**HEXB Beta-hexosaminidase subunit beta in Homo sapiens (entries 1 to 254 of 1270)**

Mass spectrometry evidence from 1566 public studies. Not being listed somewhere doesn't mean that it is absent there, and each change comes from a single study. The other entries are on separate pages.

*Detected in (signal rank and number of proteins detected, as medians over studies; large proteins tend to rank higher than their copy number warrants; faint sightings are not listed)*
* skin mast cells  rank 29 of 2900 (1 study)
* adipose tissue mast cells  rank 33 of 3000 (1 study)
* iPSC-derived macrophages  rank 66 of 4500 (4 studies, 36 to 95)
* pancreatic duct-like organoids  rank 94 of 5200 (2 studies, 68 to 120)
* iPSC-derived microglia  rank 120 of 4800 (4 studies, 9 to 490)
* retinal pigment epithelium  rank 170 of 7100 (1 study)
* hepatocyte-like cells  rank 120 of 3300 (1 study)
* microglia  rank 180 of 7200 (1 study)
* WI-38 cells  rank 110 of 2500 (1 study)
* induced hepatocytes  rank 180 of 5900 (1 study)
* WM239A cells  rank 220 of 7200 (1 study)
* iPSC-derived retinal pigment epithelium  rank 220 of 7600 (1 study)
* skin-derived mast cells  rank 170 of 4100 (1 study)
* LS1034 cells  rank 240 of 7900 (1 study)
* medulla-derived Silk-Ovarioids  rank 67 of 580 (1 study)
* tumor-associated macrophages  rank 190 of 4700 (2 studies, 180 to 200)
* cortex-derived Silk-Ovarioids  rank 71 of 580 (1 study)
* mammary epithelial and breast cancer cell lines  rank 200 of 4300 (1 study)
* circulating osteoprogenitor cells  rank 160 of 2900 (1 study)
* monocyte-derived macrophages  rank 190 of 3900 (10 studies, middle half 140 to 220)
* hTERT-BJ-5ta fibroblasts  rank 150 of 2300 (1 study)
* endometrial stromal cells  rank 120 of 1300 (1 study)
* HBLAK cells  rank 160 of 2400 (1 study)
* sweat  rank 100 of 920 (2 studies, 97 to 110)
* TT cells  rank 320 of 8100 (1 study)
* valve interstitial cells  rank 310 of 7600 (1 study)
* DKFZ-BT66 cells  rank 280 of 5700 (1 study)
* enteroids  rank 290 of 6300 (1 study)
* Calu-3 cells  rank 320 of 7400 (2 studies, 180 to 460)
* cardiac endothelial cells  rank 340 of 8400 (1 study)
* kidney endothelial cells  rank 360 of 8500 (1 study)
* LP-1 cells  rank 350 of 8100 (1 study)
* N/TERT-1 keratinocytes  rank 330 of 6900 (1 study)
* blood outgrowth endothelial cells  rank 360 of 8300 (1 study)
* cartilage chondrocytes  rank 230 of 3100 (1 study)
* lung endothelial cells  rank 380 of 8500 (1 study)
* cancer-associated fibroblasts  rank 340 of 6700 (2 studies, 290 to 390)
* intestinal epithelial cell monolayers  rank 310 of 5500 (1 study)
* BT12 cells  rank 210 of 2400 (1 study)
* semen  rank 150 of 1300 (2 studies, 69 to 240)
* macrophages  rank 260 of 3600 (2 studies, 180 to 340)
* NUGC-4 cells  rank 210 of 2300 (1 study)
* proximal tubular epithelial cells  rank 350 of 6400 (1 study)
* seminal plasma  rank 98 of 460 (2 studies, 41 to 150)
* OKF6/TERT1 cells  rank 290 of 4100 (1 study)
* iPSC-derived astrocytes  rank 380 of 6800 (4 studies, 170 to 880)
* astrocytes (Homo sapiens with Human immunodeficiency virus 1 with Severe acute respiratory syndrome coronavirus 2)  rank 350 of 5600 (1 study)
* OMM2.3 cells  rank 270 of 3300 (1 study)
* patient-derived tumoroids  rank 380 of 6600 (1 study)
* mammary xenograft tumor (Homo sapiens with Mus musculus)  rank 420 of 8100 (1 study)
* kidney tubular epithelial cells  rank 450 of 9200 (1 study)
* HFFF-TERT fibroblasts (Homo sapiens with Human betaherpesvirus 5)  rank 390 of 7000 (2 studies, 350 to 440)
* 3D bone model  rank 270 of 3300 (1 study)
* coronary artery smooth muscle cells  rank 290 of 3600 (2 studies, 220 to 360)
* SK-MEL-28 cells  rank 400 of 7000 (2 studies, 390 to 420)
* OV231 cells  rank 410 of 7200 (1 study)
* fibroblasts (Homo sapiens with Human betaherpesvirus 5)  rank 410 of 6900 (1 study)
* astrocytes (Homo sapiens with Severe acute respiratory syndrome coronavirus 2)  rank 370 of 5600 (1 study)
* hair shaft  rank 100 of 440 (2 studies, 96 to 110)
* Hs 578T cells  rank 380 of 5600 (2 studies, 210 to 550)
* SK-MEL-2 cells  rank 410 of 6600 (1 study)
* MRC-5 cells (Homo sapiens with Simian adenovirus Y25 with Severe acute respiratory syndrome coronavirus 2)  rank 400 of 5900 (1 study)
* liver endothelial cells  rank 480 of 8400 (1 study)
* choroid plexus organoids  rank 410 of 6300 (1 study)
* cervical squamous cell carcinoma cells  rank 420 of 6300 (1 study)
* myospheres  rank 260 of 2500 (1 study)
* HFF-1 cells (Homo sapiens with Human betaherpesvirus 5)  rank 380 of 5100 (1 study)
* aortic endothelial cells  rank 420 of 6100 (2 studies, 380 to 460)
* brain endothelial cells  rank 500 of 8500 (1 study)
* placenta barrier model  rank 450 of 7000 (1 study)
* ReN-derived astrocytes  rank 260 of 2300 (1 study)
* pancreatic neuroendocrine neoplasm  rank 450 of 7000 (1 study)
* jejunal enteroids  rank 450 of 6700 (1 study)
* HFFF2 cells  rank 450 of 6700 (1 study)
* AML blasts  rank 420 of 5800 (2 studies, 300 to 540)
* 3D intestinal model  rank 180 of 1100 (1 study)
* trophoblast stem cells  rank 400 of 5200 (2 studies, 380 to 420)
* MRC-5 cells  rank 330 of 3500 (3 studies, 300 to 370)
* BJ fibroblasts  rank 280 of 2500 (1 study)
* T47D cells  rank 370 of 4300 (8 studies, middle half 260 to 410)
* dental pulp stem cells  rank 370 of 4400 (1 study)
* pancreatic β-like cell spheroids  rank 270 of 2400 (1 study)
* IGROV1 cells  rank 410 of 5200 (1 study)
* KM12SM cells  rank 460 of 6700 (1 study)
* differentiated neurons  rank 330 of 3200 (1 study)
* BJ-5ta cells  rank 460 of 6400 (1 study)
* endothelial colony forming cells  rank 530 of 8300 (1 study)
* MUTZ-3 cells  rank 380 of 4200 (1 study)
* articular cartilage  rank 370 of 3800 (2 studies, 130 to 600)
* differentiated neural progenitor cells  rank 460 of 5900 (1 study)
* JJN-3 cells  rank 550 of 8400 (1 study)
* monocytes  rank 320 of 2900 (4 studies, 170 to 760)
* SNU-C5 cells (Homo sapiens with Escherichia coli)  rank 570 of 9100 (1 study)
* coronary artery endothelial cells  rank 370 of 3900 (4 studies, 250 to 730)
* limbal epithelial stem cells  rank 380 of 4100 (1 study)
* vitreous humor  rank 150 of 640 (3 studies, 74 to 270)
* peripheral blood leukemia cells  rank 450 of 5600 (3 studies, 450 to 550)
* LPS141 cells  rank 490 of 6600 (1 study)
* Calu-3 cells (Homo sapiens with Severe acute respiratory syndrome coronavirus 2)  rank 530 of 7400 (4 studies, 290 to 660)
* fibroblasts (Homo sapiens with Murine respirovirus)  rank 520 of 7300 (1 study)
* skin tumor  rank 360 of 3500 (2 studies, 270 to 460)
* cholangiocytes  rank 530 of 7500 (1 study)
* iPSC-derived astrocytes (Homo sapiens with JC polyomavirus)  rank 540 of 7600 (1 study)
* renal proximal tubular epithelial cells  rank 540 of 7500 (1 study)
* stratum corneum  rank 270 of 1800 (2 studies, 61 to 480)
* bone marrow mesenchymal stem cells  rank 400 of 4000 (3 studies, 340 to 830)
* ARPE-19 cells  rank 520 of 6600 (2 studies, 450 to 580)
* urothelial cells (Homo sapiens with BK polyomavirus)  rank 550 of 7500 (1 study)
* AGS cells  rank 470 of 5300 (3 studies, 330 to 610)
* lentoid bodies  rank 600 of 8700 (1 study)
* SNU-C5 cells  rank 580 of 8000 (1 study)
* nasal epithelium ALI culture  rank 420 of 4300 (1 study)
* urothelial cells  rank 560 of 7500 (1 study)
* iPSC-derived endothelial cells  rank 530 of 6700 (1 study)
* HFF-1 cells  rank 450 of 4700 (4 studies, 410 to 630)
* LNCaP cells  rank 460 of 5000 (8 studies, middle half 450 to 590)
* CD8+ T cell clones  rank 350 of 2800 (1 study)
* SU.86.86 cells  rank 590 of 7900 (1 study)
* pericytes (Homo sapiens with Severe acute respiratory syndrome coronavirus 2)  rank 540 of 6500 (1 study)
* HFF-1 cells (Homo sapiens with Monkeypox virus)  rank 370 of 3000 (1 study)
* bone marrow mesenchymal stromal cells  rank 460 of 4800 (2 studies, 260 to 670)
* CHLA-266 cells  rank 350 of 2700 (1 study)
* SaOS-2 cells  rank 490 of 5400 (2 studies, 410 to 570)
* OPM-2 cells  rank 600 of 8100 (1 study)
* monocytes (Homo sapiens with Zika virus)  rank 360 of 2800 (1 study)
* podocytes  rank 330 of 2400 (1 study)
* renal proximal tubular epithelial cells (Homo sapiens with BK polyomavirus)  rank 590 of 7500 (1 study)
* pancreatic tumor  rank 480 of 5100 (4 studies, 450 to 640)
* prostate  rank 340 of 2500 (3 studies, 270 to 650)
* HUVEC  rank 530 of 6000 (7 studies, 400 to 910)
* prostate tumor orthograft (Homo sapiens with Mus musculus)  rank 370 of 3000 (1 study)
* hESC-derived organoids  rank 580 of 7200 (1 study)
* skeletal muscle myotubes  rank 400 of 3400 (2 studies, 320 to 490)
* skin epidermis  rank 110 of 240 (1 study)
* fibroblasts  rank 520 of 5700 (6 studies, 340 to 930)
* hepatic progenitor cells  rank 410 of 3400 (1 study)
* Tig120 fibroblasts  rank 410 of 3500 (1 study)
* umbilical vein endothelial cells  rank 450 of 4100 (6 studies, 300 to 880)
* melanoma  rank 600 of 7300 (3 studies, 140 to 620)
* testicular peritubular cells  rank 360 of 2600 (2 studies, 280 to 440)
* pericytes (Homo sapiens with Human immunodeficiency virus 1 with Severe acute respiratory syndrome coronavirus 2)  rank 570 of 6500 (1 study)
* peripheral blood AML blasts  rank 530 of 5500 (1 study)
* pleura  rank 530 of 5500 (1 study)
* OMM2.5 cells  rank 410 of 3400 (1 study)
* brown adipocytes  rank 400 of 3100 (1 study)
* nasal epithelium ALI culture (Homo sapiens with Severe acute respiratory syndrome coronavirus 2)  rank 470 of 4300 (1 study)
* cardiac fibroblasts  rank 410 of 3200 (2 studies, 350 to 460)
* pericytes  rank 590 of 6500 (1 study)
* U1 cells (Homo sapiens with Human immunodeficiency virus 1)  rank 580 of 6400 (1 study)
* MD55A3 cells  rank 640 of 7700 (1 study)
* Huh7 cells (Homo sapiens with SARS coronavirus)  rank 600 of 6500 (1 study)
* dermal interstitial fluid  rank 270 of 1300 (1 study)
* dermal fibroblasts  rank 550 of 5300 (10 studies, middle half 320 to 770)
* stem cell-derived islets  rank 510 of 4700 (1 study)
* prostate cancer cells  rank 630 of 7100 (3 studies, 460 to 1400)
* patient-derived glioblastoma cells  rank 480 of 4100 (1 study)
* HFE145 cells  rank 370 of 2400 (1 study)
* liver spheroids  rank 580 of 5900 (1 study)
* gingival fibroblasts (Homo sapiens with Human alphaherpesvirus 1)  rank 540 of 5200 (1 study)
* pancreatic cancer cells  rank 600 of 6300 (3 studies, 510 to 760)
* feces  rank 190 of 610 (1 study)
* low-grade serous ovarian carcinoma cell lines  rank 560 of 5500 (1 study)
* EA.hy926 cells  rank 680 of 7900 (2 studies, 360 to 1000)
* olfactory neuroepithelial cells  rank 410 of 2900 (1 study)
* hepatic stellate cells  rank 610 of 6400 (1 study)
* LS180 cells  rank 800 of 11000 (1 study)
* osteoblasts  rank 650 of 7100 (1 study)
* aqueous humor  rank 220 of 780 (5 studies, 150 to 370)
* HEK293T cells (Homo sapiens with Severe acute respiratory syndrome coronavirus 2)  rank 570 of 5200 (1 study)
* tumor pericytes  rank 590 of 5600 (1 study)
* neuroepithelial stem cells  rank 450 of 3200 (1 study)
* HFFF2 cells (Homo sapiens with Human betaherpesvirus 5)  rank 650 of 6800 (1 study)
* HMC3 cells  rank 710 of 8100 (2 studies, 660 to 760)
* IMR-90 cells  rank 680 of 7500 (1 study)
* synovial fibroblasts  rank 510 of 4100 (2 studies, 240 to 780)
* air-liquid interface bronchial epithelial cultures (Homo sapiens with Rhinovirus C)  rank 350 of 1900 (1 study)
* vertebra  rank 610 of 5700 (1 study)
* colon goblet cells  rank 670 of 6800 (1 study)
* OVCAR-3 cells  rank 760 of 8700 (2 studies, 660 to 850)
* HFFF-TERT fibroblasts  rank 680 of 6900 (2 studies, 340 to 1000)
* pancreatic cancer cell lines  rank 490 of 3500 (1 study)
* stem cell-derived cerebral organoids  rank 620 of 5600 (1 study)
* SNU-423 cells  rank 670 of 6600 (1 study)
* HFFF-TERT fibroblasts (Homo sapiens with Vaccinia virus)  rank 690 of 6900 (2 studies, 410 to 970)
* Huh7 cells (Homo sapiens with MERS coronavirus)  rank 700 of 6900 (1 study)
* 1411H cells  rank 380 of 2100 (1 study)
* colon mucosa  rank 520 of 3700 (4 studies, 400 to 680)
* BeWo b30 cells  rank 540 of 4000 (1 study)
* prostate cancer organoids  rank 730 of 7100 (1 study)
* MCF7 and T47D cells  rank 740 of 7400 (1 study)
* giant cell tumor of bone cells  rank 730 of 7000 (1 study)
* QH cells  rank 520 of 3500 (1 study)
* gastric cancer cell lines  rank 760 of 7500 (1 study)
* foreskin fibroblasts  rank 480 of 3000 (3 studies, 160 to 660)
* colorectal tumor  rank 560 of 4000 (5 studies, 430 to 900)
* H441 cells  rank 780 of 7600 (3 studies, 750 to 1200)
* endometrial organoids  rank 290 of 1100 (1 study)
* skull  rank 580 of 4200 (2 studies, 480 to 680)
* mesenchymal stem cells  rank 620 of 4800 (4 studies, 400 to 1900)
* HepAD38 cells  rank 590 of 4400 (1 study)
* organotypic epidermis  rank 740 of 6700 (1 study)
* tear fluid  rank 470 of 2700 (6 studies, 220 to 1900)
* rectal cancer  rank 570 of 4000 (1 study)
* iPSC-derived myoblasts  rank 690 of 5700 (1 study)
* U-87 MG cells  rank 660 of 5200 (4 studies, 330 to 1400)
* NIH:OVCAR-3 cells  rank 640 of 4900 (1 study)
* internal thoracic artery endothelial cells  rank 500 of 3000 (1 study)
* iPSC-derived midbrain progenitor cells  rank 750 of 6700 (1 study)
* MEL202 R625G-DEG cells  rank 820 of 7900 (1 study)
* Mono-Mac-6 cells  rank 710 of 6000 (1 study)
* gastric tumor tissue  rank 360 of 1500 (1 study)
* colorectal cancer organoids  rank 630 of 4600 (4 studies, 240 to 850)
* liver metastasis  rank 780 of 7000 (1 study)
* thyroid gland  rank 600 of 4100 (2 studies, 510 to 680)
* kidney tubules  rank 660 of 5000 (1 study)
* leukemic stem/progenitor cells  rank 830 of 7800 (1 study)
* RPMI-8226 cells  rank 650 of 4900 (3 studies, 610 to 1000)
* bone marrow  rank 580 of 3800 (2 studies, 480 to 680)
* colon organoids  rank 540 of 3300 (3 studies, 470 to 1600)
* lung adenocarcinoma cells  rank 710 of 5600 (3 studies, 500 to 990)
* U251 cells  rank 690 of 5400 (3 studies, 380 to 1200)
* VCaP cells  rank 750 of 6300 (2 studies, 690 to 810)
* LX-2 cells  rank 810 of 7300 (2 studies, 550 to 1100)
* liver sinusoidal endothelial cells  rank 780 of 6800 (1 study)
* BEAS-2B cells  rank 680 of 5100 (2 studies, 430 to 930)
* SeAx cells  rank 560 of 3500 (1 study)
* aortic smooth muscle cells  rank 690 of 5300 (1 study)
* MKN45 cells  rank 470 of 2400 (1 study)
* HT-1080 cells  rank 680 of 5000 (5 studies, 440 to 830)
* CuFi-5 cells  rank 580 of 3700 (1 study)
* NCI-H660 cells  rank 930 of 9500 (1 study)
* liver microtissues  rank 350 of 1300 (1 study)
* pelvis  rank 700 of 5400 (1 study)
* NCH82 cells  rank 490 of 2600 (1 study)
* articular chondrocytes  rank 610 of 4000 (2 studies, 410 to 810)
* NCI-H929 cells  rank 890 of 8500 (1 study)
* H1299 cells  rank 830 of 7300 (3 studies, 790 to 910)
* MDA-MB-231-LM2 cells  rank 730 of 5600 (1 study)
* bronchial epithelial cells (Homo sapiens with Severe acute respiratory syndrome-related coronavirus)  rank 720 of 5400 (1 study)
* MM.1S cells  rank 730 of 5600 (8 studies, middle half 620 to 880)
* MDA-MB-415 cells  rank 620 of 4000 (1 study)
* Ewing sarcoma cells  rank 830 of 7300 (1 study)
* epidermis of skin equivalent  rank 590 of 3700 (1 study)
* Caco-2 cells  rank 690 of 4900 (6 studies, 350 to 1100)
* OV81.2 cells  rank 830 of 7200 (1 study)
* 3D intestinal model (Homo sapiens with Entamoeba histolytica)  rank 350 of 1200 (1 study)
* epithelium overlying fibroblastic foci  rank 500 of 2500 (1 study)
* iPSC-derived midbrain dopaminergic neurons  rank 810 of 6800 (2 studies, 120 to 1500)
* U937 cells  rank 740 of 5400 (6 studies, 150 to 1200)
* CD4+CCR6+ T cells  rank 710 of 5000 (1 study)
* epidermal keratinocytes  rank 550 of 2900 (3 studies, 380 to 1700)
* 22Rv1 cells  rank 720 of 5100 (8 studies, middle half 590 to 790)
* cultured cancer cells  rank 920 of 8300 (1 study)
* SGBS preadipocytes  rank 520 of 2600 (1 study)